== ttr-34 – TransThyretin-Related family domain in Caenorhabditis elegans ==

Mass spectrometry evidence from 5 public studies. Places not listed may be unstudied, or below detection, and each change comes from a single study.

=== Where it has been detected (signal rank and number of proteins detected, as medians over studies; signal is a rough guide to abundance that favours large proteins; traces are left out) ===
whole body  rank 2000 of 5100 (3 studies, 1600 to 3400)

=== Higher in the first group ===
polysome fraction of Caenorhabditis elegans | GCN1 mutant vs wild type, young | quantified only in GCN1 young (n=3)
whole adult Caenorhabditis elegans worms fed E. coli HT115 | adult day 12 vs adult day 2, both control RNAi | 6.6x (n=5)

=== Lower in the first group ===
whole adult C. elegans worms | day 5 vs day 1 of adulthood, wild type | 1.5x (n=4)